# Gallus gallus SEC61A2 (Plug_translocon domain-containing protein)

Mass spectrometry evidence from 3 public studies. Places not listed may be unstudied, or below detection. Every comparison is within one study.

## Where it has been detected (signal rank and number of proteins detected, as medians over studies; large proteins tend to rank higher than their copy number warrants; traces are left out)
- chondrogenic micromass culture — no. 3500 of 5900 (1 study)
- liver — no. 3500 of 5300 (1 study)

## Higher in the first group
- chondrogenic micromass cultures from chicken embryonic limb bud chondroprogenitor cells | day 15 vs day 1 of chondrogenic culture | 3.4-fold (n=3)
- chondrogenic micromass cultures from chicken embryonic limb bud chondroprogenitor cells | day 6 vs day 1 of chondrogenic culture | 3.5-fold (n=3)

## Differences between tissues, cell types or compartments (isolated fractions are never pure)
- Gallus gallus embryo cells | migrasomes (collagen) vs cell body | 1.8-fold higher (n=3)